== Bos taurus CASK – CASK protein ==

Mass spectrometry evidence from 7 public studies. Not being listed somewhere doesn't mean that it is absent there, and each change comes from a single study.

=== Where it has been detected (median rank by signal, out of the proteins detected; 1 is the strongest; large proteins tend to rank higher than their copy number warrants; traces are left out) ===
arcuate nucleus | #540 of 4300 (1 study)
kidney | #650 of 5200 (1 study)
submandibular gland | #1000 of 3100 (1 study)
anterior pituitary | #1300 of 3800 (1 study)
granulosa cells | #1700 of 4100 (1 study)
rumen epithelium | #1800 of 3000 (1 study)
myoblasts | #3000 of 4800 (1 study)

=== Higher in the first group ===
primary bovine myoblast lines derived from skeletal muscle and expanded in culture | conventional differentiation medium vs undifferentiated myoblasts in myoblast medium | 1.4-fold (n=2)